Title: Danio rerio B-cell CLL/lymphoma 7 protein family member A (bcl7a)

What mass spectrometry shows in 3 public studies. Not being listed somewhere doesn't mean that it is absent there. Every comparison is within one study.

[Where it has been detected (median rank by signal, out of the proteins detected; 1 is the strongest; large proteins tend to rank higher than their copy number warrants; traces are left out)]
• retina — no. 540 of 1300 (1 study)
• brain — no. 510 of 800 (1 study)
• embryo — no. 2200 of 7700 (1 study)